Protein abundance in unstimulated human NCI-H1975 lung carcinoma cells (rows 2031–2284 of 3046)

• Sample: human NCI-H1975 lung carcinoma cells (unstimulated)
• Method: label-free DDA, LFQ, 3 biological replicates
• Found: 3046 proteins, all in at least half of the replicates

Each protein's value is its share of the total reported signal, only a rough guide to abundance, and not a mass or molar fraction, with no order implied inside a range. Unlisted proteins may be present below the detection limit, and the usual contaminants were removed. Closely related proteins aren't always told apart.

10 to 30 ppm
ABCB7 (Iron-sulfur clusters transporter ABCB7, mitochondrial) [O75027]; ACAD10 (Acyl-CoA dehydrogenase family member 10) [Q6JQN1]; ADD3 (Gamma-adducin) [Q9UEY8]; AHCYL2 (Adenosylhomocysteinase 3) [Q96HN2]; ALDH3B1 (Aldehyde dehydrogenase family 3 member B1) [P43353]; ALDH6A1 (Methylmalonate-semialdehyde/malonate-semialdehyde dehydrogenase [acylating], mitochondrial) [Q02252]; ANKRD28 (Serine/threonine-protein phosphatase 6 regulatory ankyrin repeat subunit A) [O15084]; APLP2 (Amyloid beta precursor like protein 2) [Q06481]; APPL1 (DCC-interacting protein 13-alpha) [Q9UKG1]; ARG2 (Arginase-2, mitochondrial) [P78540]; ARMCX3 (Armadillo repeat-containing X-linked protein 3) [Q9UH62]; ARPC5L (Actin-related protein 2/3 complex subunit 5-like protein) [Q9BPX5]; ASCC3 (Activating signal cointegrator 1 complex subunit 3) [Q8N3C0]; ATG7 (Ubiquitin-like modifier-activating enzyme ATG7) [O95352]; ATP2C1 (Calcium-transporting ATPase type 2C member 1) [P98194]; ATP5MG (ATP synthase F(0) complex subunit g, mitochondrial) [O75964]; ATP6V0D1 (V-type proton ATPase subunit d 1) [P61421]; ATP6V1E1 (V-type proton ATPase subunit E 1) [P36543].
BANF1 (Barrier-to-autointegration factor) [O75531]; BCS1L (Mitochondrial chaperone BCS1) [Q9Y276]; BIRC6 (Dual E2 ubiquitin-conjugating enzyme/E3 ubiquitin-protein ligase BIRC6) [Q9NR09]; BYSL (Bystin) [Q13895]; CBFB (Core-binding factor subunit beta) [Q13951]; CCDC12 (Coiled-coil domain-containing protein 12) [Q8WUD4]; CCDC86 (Coiled-coil domain-containing protein 86) [Q9H6F5]; CD70 (CD70 antigen) [P32970]; CDC73 (Parafibromin) [Q6P1J9]; CDIPT (CDP-diacylglycerol--inositol 3-phosphatidyltransferase) [O14735]; CFDP1 (Craniofacial development protein 1) [Q9UEE9]; CHD5 (Chromodomain-helicase-DNA-binding protein 5) [Q8TDI0]; CHMP1A (Charged multivesicular body protein 1a) [Q9HD42]; CIAO1 (Probable cytosolic iron-sulfur protein assembly protein CIAO1) [O76071]; CISD1 (CDGSH iron-sulfur domain-containing protein 1) [Q9NZ45]; CLDN3/CLDN4/CLDN9/… (Claudin-3) [O15551]; CLPB (Mitochondrial disaggregase) [Q9H078]; CMSS1 (Protein CMSS1) [Q9BQ75].
CNOT3 (CCR4-NOT transcription complex subunit 3) [O75175]; CRAT (Carnitine O-acetyltransferase) [P43155]; CSTF3 (Cleavage stimulation factor subunit 3) [Q12996]; CTSL (Procathepsin L) [P07711]; CUL3 (Cullin-3) [Q13618]; CYP51A1 (Lanosterol 14-alpha demethylase) [Q16850]; DAG1 (Dystroglycan 1) [Q14118]; DAP3 (Small ribosomal subunit protein mS29) [P51398]; DCAF13 (DDB1- and CUL4-associated factor 13) [Q9NV06]; DCTN4 (Dynactin subunit 4) [Q9UJW0]; DCXR (L-xylulose reductase) [Q7Z4W1]; DDAH1 (N(G),N(G)-dimethylarginine dimethylaminohydrolase 1) [O94760]; DDAH2 (Putative hydrolase DDAH2) [O95865]; DDX20 (Probable ATP-dependent RNA helicase DDX20) [Q9UHI6]; DDX47 (Probable ATP-dependent RNA helicase DDX47) [Q9H0S4]; DDX52 (Probable ATP-dependent RNA helicase DDX52) [Q9Y2R4]; DDX56 (Probable ATP-dependent RNA helicase DDX56) [Q9NY93]; DENR (Density-regulated protein) [O43583].
DERL1 (Derlin-1) [Q9BUN8]; DGKA (Diacylglycerol kinase alpha) [P23743]; DHRS4 (Dehydrogenase/reductase SDR family member 4) [Q9BTZ2]; DNAJA3 (DnaJ homolog subfamily A member 3, mitochondrial) [Q96EY1]; DNTTIP2 (Deoxynucleotidyltransferase terminal-interacting protein 2) [Q5QJE6]; DRG2 (Developmentally-regulated GTP-binding protein 2) [P55039]; DST (Dystonin) [Q03001]; DTD1 (D-aminoacyl-tRNA deacylase 1) [Q8TEA8]; DTX3L (E3 ubiquitin-protein ligase DTX3L) [Q8TDB6]; DVL2 (Segment polarity protein dishevelled homolog DVL-2) [O14641]; ECE1 (Endothelin-converting enzyme 1) [P42892]; ECI2 (Enoyl-CoA delta isomerase 2) [O75521]; EIF2B5 (Translation initiation factor eIF2B subunit epsilon) [Q13144]; EMG1 (Ribosomal RNA small subunit methyltransferase NEP1) [Q92979]; EPHA2 (Ephrin type-A receptor 2) [P29317]; EPS8 (Epidermal growth factor receptor kinase substrate 8) [Q12929]; ERAP2 (Endoplasmic reticulum aminopeptidase 2) [Q6P179]; ERGIC3 (Endoplasmic reticulum-Golgi intermediate compartment protein 3) [Q9Y282].
EXOC2 (Exocyst complex component 2) [Q96KP1]; EXOSC2 (Exosome complex component RRP4) [Q13868]; EXOSC3 (Exosome complex component RRP40) [Q9NQT5]; FKBP11 (Peptidyl-prolyl cis-trans isomerase FKBP11) [Q9NYL4]; FMR1 (Fragile X messenger ribonucleoprotein 1) [Q06787]; FN3KRP (Ketosamine-3-kinase) [Q9HA64]; FOXK1 (Forkhead box protein K1) [P85037]; FRYL (Protein furry homolog-like) [O94915]; FUT8 (Alpha-(1,6)-fucosyltransferase) [Q9BYC5]; GALNT7 (N-acetylgalactosaminyltransferase 7) [Q86SF2]; GBP2 (Guanylate-binding protein 2) [P32456]; GNAI1 (Guanine nucleotide-binding protein G(i) subunit alpha-1) [P63096]; GPKOW (G-patch domain and KOW motifs-containing protein) [Q92917]; GRWD1 (Glutamate-rich WD repeat-containing protein 1) [Q9BQ67]; GSK3B (Glycogen synthase kinase-3 beta) [P49841]; GULP1 (PTB domain-containing engulfment adapter protein 1) [Q9UBP9]; HAGH (Hydroxyacylglutathione hydrolase, mitochondrial) [Q16775]; HDHD5 (Haloacid dehalogenase-like hydrolase domain-containing 5) [Q9BXW7].
HELZ2 (3'-5' exoribonuclease HELZ2) [Q9BYK8]; HINT2 (Adenosine 5'-monophosphoramidase HINT2) [Q9BX68]; IDI1 (Isopentenyl-diphosphate Delta-isomerase 1) [Q13907]; IFT27 (Intraflagellar transport protein 27 homolog) [Q9BW83]; IL18 (Interleukin-18) [Q14116]; ILVBL (2-hydroxyacyl-CoA lyase 2) [A1L0T0]; IQGAP3 (Ras GTPase-activating-like protein IQGAP3) [Q86VI3]; IST1 (IST1 homolog) [P53990]; ITCH (E3 ubiquitin-protein ligase Itchy homolog) [Q96J02]; ITGA6 (Integrin alpha-6) [P23229]; KIF23 (Kinesin-like protein KIF23) [Q02241]; KIFBP (KIF-binding protein) [Q96EK5]; KPNA6 (Importin subunit alpha-7) [O60684]; LEO1 (RNA polymerase-associated protein LEO1) [Q8WVC0]; LMAN2L (VIP36-like protein) [Q9H0V9]; LRBA (Lipopolysaccharide-responsive and beige-like anchor protein) [P50851]; LRSAM1 (E3 ubiquitin-protein ligase LRSAM1) [Q6UWE0]; LSG1 (Large subunit GTPase 1 homolog) [Q9H089].
LSM12 (Protein LSM12) [Q3MHD2]; LUC7L (Putative RNA-binding protein Luc7-like 1) [Q9NQ29]; LUZP1 (Leucine zipper protein 1) [Q86V48]; LYPLA1 (Acyl-protein thioesterase 1) [O75608]; MAN2A1 (Alpha-mannosidase 2) [Q16706]; MAP1S (Microtubule-associated protein 1S) [Q66K74]; MAP2K4 (Dual specificity mitogen-activated protein kinase kinase 4) [P45985]; MAPK14 (Mitogen-activated protein kinase 14) [Q16539]; MAX (Protein max) [P61244]; MBNL1 (Muscleblind-like protein 1) [Q9NR56]; MEPCE (7SK snRNA methylphosphate capping enzyme) [Q7L2J0]; MFAP1 (Microfibrillar-associated protein 1) [P55081]; MOB1A/MOB1B (MOB kinase activator 1A) [Q9H8S9]; MORC2 (ATPase MORC2) [Q9Y6X9]; MOV10 (Helicase MOV-10) [Q9HCE1]; MRPL16 (Large ribosomal subunit protein uL16m) [Q9NX20]; MRPS25 (Small ribosomal subunit protein mS25) [P82663]; MRPS27 (Small ribosomal subunit protein mS27) [Q92552].
MRPS35 (Small ribosomal subunit protein mS35) [P82673]; MT-ATP6 (ATP synthase F(0) complex subunit a) [P00846]; MTOR (Serine/threonine-protein kinase mTOR) [P42345]; MYLK (Myosin light chain kinase, smooth muscle) [Q15746]; NAA25 (N-alpha-acetyltransferase 25, NatB auxiliary subunit) [Q14CX7]; NADK2 (NAD kinase 2, mitochondrial) [Q4G0N4]; NDUFA12 (NADH dehydrogenase [ubiquinone] 1 alpha subcomplex subunit 12) [Q9UI09]; NEU1 (Sialidase-1) [Q99519]; NF2 (Merlin) [P35240]; NFIC (Nuclear factor 1 C-type) [P08651]; NIPSNAP2 (Protein NipSnap homolog 2) [O75323]; NOC3L (Nucleolar complex protein 3 homolog) [Q8WTT2]; NOP14 (Nucleolar protein 14) [P78316]; NOP16 (Nucleolar protein 16) [Q9Y3C1]; NPEPL1 (Probable aminopeptidase NPEPL1) [Q8NDH3]; NSA2 (Ribosome biogenesis protein NSA2 homolog) [O95478]; NTMT1 (N-terminal Xaa-Pro-Lys N-methyltransferase 1) [Q9BV86]; NUDCD2 (NudC domain-containing protein 2) [Q8WVJ2].
NUMB (Protein numb homolog) [P49757]; OCIAD1 (OCIA domain-containing protein 1) [Q9NX40]; OSBPL8 (Oxysterol-binding protein-related protein 8) [Q9BZF1]; P3H1 (Prolyl 3-hydroxylase 1) [Q32P28]; PAF1 (RNA polymerase II-associated factor 1 homolog) [Q8N7H5]; PARN (Poly(A)-specific ribonuclease PARN) [O95453]; PBDC1 (Protein PBDC1) [Q9BVG4]; PCK2 (Phosphoenolpyruvate carboxykinase [GTP], mitochondrial) [Q16822]; PEA15 (Astrocytic phosphoprotein PEA-15) [Q15121]; PGRMC2 (Membrane-associated progesterone receptor component 2) [O15173]; PHF5A (PHD finger-like domain-containing protein 5A) [Q7RTV0]; PI4K2A (Phosphatidylinositol 4-kinase type 2-alpha) [Q9BTU6]; PKD1 (Polycystin-1) [P98161]; PLAA (Phospholipase A-2-activating protein) [Q9Y263]; POLR2A (DNA-directed RNA polymerase II subunit RPB1) [P24928]; PPIG (Peptidyl-prolyl cis-trans isomerase G) [Q13427]; PPIL1 (Peptidyl-prolyl cis-trans isomerase-like 1) [Q9Y3C6]; PPM1F (Protein phosphatase 1F) [P49593].
PPP2R5D (Serine/threonine-protein phosphatase 2A 56 kDa regulatory subunit delta isoform) [Q14738]; PPP3R1 (Calcineurin subunit B type 1) [P63098]; PPWD1 (Peptidylprolyl isomerase domain and WD repeat-containing protein 1) [Q96BP3]; PRKCI (Protein kinase C iota type) [P41743]; PRXL2A (Peroxiredoxin-like 2A) [Q9BRX8]; PSMD9 (26S proteasome non-ATPase regulatory subunit 9) [O00233]; PSME4 (Proteasome activator complex subunit 4) [Q14997]; PSMG1 (Proteasome assembly chaperone 1) [O95456]; PSMG3 (Proteasome assembly chaperone 3) [Q9BT73]; PTGR2 (Prostaglandin reductase 2) [Q8N8N7]; PTPN12 (Tyrosine-protein phosphatase non-receptor type 12) [Q05209]; PURA (Transcriptional activator protein Pur-alpha) [Q00577]; QTRT2 (Queuine tRNA-ribosyltransferase accessory subunit 2) [Q9H974]; RAB27B (Ras-related protein Rab-27B) [O00194]; RAB5A (Ras-related protein Rab-5A) [P20339]; RABGGTA (Geranylgeranyl transferase type-2 subunit alpha) [Q92696]; RACGAP1 (Rac GTPase-activating protein 1) [Q9H0H5]; RASA1 (Ras GTPase-activating protein 1) [P20936].
RBM47 (RNA-binding protein 47) [A0AV96]; RCC1L (RCC1-like G exchanging factor-like protein) [Q96I51]; RCOR1 (REST corepressor 1) [Q9UKL0]; RETREG3 (Reticulophagy regulator 3) [Q86VR2]; RIPK1 (Receptor-interacting serine/threonine-protein kinase 1) [Q13546]; RMDN3 (Regulator of microtubule dynamics protein 3) [Q96TC7]; RPRD2 (Regulation of nuclear pre-mRNA domain-containing protein 2) [Q5VT52]; RSU1 (Ras suppressor protein 1) [Q15404]; SAFB2 (Scaffold attachment factor B2) [Q14151]; SCAMP4 (Secretory carrier-associated membrane protein 4) [Q969E2]; SCEL (Sciellin) [O95171]; SDF2L1 (Stromal cell-derived factor 2-like protein 1) [Q9HCN8]; SEC11A (Signal peptidase complex catalytic subunit SEC11A) [P67812]; SEC63 (Translocation protein SEC63 homolog) [Q9UGP8]; SETD3 (Actin-histidine N-methyltransferase) [Q86TU7]; SKIC3 (Superkiller complex protein 3) [Q6PGP7]; SLC27A4 (Long-chain fatty acid transport protein 4) [Q6P1M0]; SLC2A3/SLC2A14 (Solute carrier family 2, facilitated glucose transporter member 3) [P11169].
SLC39A7 (Zinc transporter SLC39A7) [Q92504]; SMARCC1 (SWI/SNF complex subunit SMARCC1) [Q92922]; SMNDC1 (Survival of motor neuron-related-splicing factor 30) [O75940]; SNAP23 (Synaptosomal-associated protein 23) [O00161]; SNRPF (Small nuclear ribonucleoprotein F) [P62306]; SNU13 (NHP2-like protein 1) [P55769]; SPCS2 (Signal peptidase complex subunit 2) [Q15005]; SREK1 (Splicing regulatory glutamine/lysine-rich protein 1) [Q8WXA9]; SRI (Sorcin) [P30626]; STAMBP (STAM-binding protein) [O95630]; STAT5B (Signal transducer and activator of transcription 5B) [P51692]; STEAP3 (Metalloreductase STEAP3) [Q658P3]; STK10 (Serine/threonine-protein kinase 10) [O94804]; STRN (Striatin) [O43815]; STUB1 (E3 ubiquitin-protein ligase CHIP) [Q9UNE7]; STXBP3 (Syntaxin-binding protein 3) [O00186]; SUMO3 (Small ubiquitin-related modifier 3) [P55854]; TACO1 (Translational activator of cytochrome c oxidase 1) [Q9BSH4].
TBC1D10A (TBC1 domain family member 10A) [Q9BXI6]; TBC1D10B (TBC1 domain family member 10B) [Q4KMP7]; TEX10 (Testis-expressed protein 10) [Q9NXF1]; TEX264 (Testis-expressed protein 264) [Q9Y6I9]; TFAM (Transcription factor A, mitochondrial) [Q00059]; THOC6 (THO complex subunit 6) [Q86W42]; TIMM50 (Mitochondrial import inner membrane translocase subunit TIM50) [Q3ZCQ8]; TMED1 (Transmembrane emp24 domain-containing protein 1) [Q13445]; TMEM109 (Voltage-gated monoatomic cation channel TMEM109) [Q9BVC6]; TMEM214 (Transmembrane protein 214) [Q6NUQ4]; TMEM30A (Cell cycle control protein 50A) [Q9NV96]; TMX3 (Protein disulfide-isomerase TMX3) [Q96JJ7]; TOMM22 (Mitochondrial import receptor subunit TOM22 homolog) [Q9NS69]; TPP1 (Tripeptidyl-peptidase 1) [O14773]; TRIM16/TRIM16L (Tripartite motif-containing protein 16) [O95361]; TRIM47 (E3 ubiquitin-protein ligase TRIM47) [Q96LD4]; TRPV2 (Transient receptor potential cation channel subfamily V member 2) [Q9Y5S1]; TUBGCP2 (Gamma-tubulin complex component 2) [Q9BSJ2].
UBAP2 (Ubiquitin-associated protein 2) [Q5T6F2]; UBXN1 (UBX domain-containing protein 1) [Q04323]; UNC13D (Protein unc-13 homolog D) [Q70J99]; USP39 (Ubiquitin carboxyl-terminal hydrolase 39) [Q53GS9]; UTP15 (U3 small nucleolar RNA-associated protein 15 homolog) [Q8TED0]; UTP18 (U3 small nucleolar RNA-associated protein 18 homolog) [Q9Y5J1]; UTP4 (U3 small nucleolar RNA-associated protein 4 homolog) [Q969X6]; VAMP3 (Vesicle-associated membrane protein 3) [Q15836]; VPS45 (Vacuolar protein sorting-associated protein 45) [Q9NRW7]; WASF2 (Actin-binding protein WASF2) [Q9Y6W5]; WASHC5 (WASH complex subunit 5) [Q12768]; WDR26 (WD repeat-containing protein 26) [Q9H7D7]; WDR4 (tRNA (guanine-N(7)-)-methyltransferase non-catalytic subunit WDR4) [P57081]; WFS1 (Wolframin) [O76024]; YIF1A (Protein YIF1A) [O95070]; YIPF3 (Protein YIPF3) [Q9GZM5]; YME1L1 (ATP-dependent zinc metalloprotease YME1L1) [Q96TA2]; YTHDC1 (YTH domain-containing protein 1) [Q96MU7].
ZC3H14 (Zinc finger CCCH domain-containing protein 14) [Q6PJT7]; ZPR1 (Zinc finger protein ZPR1) [O75312].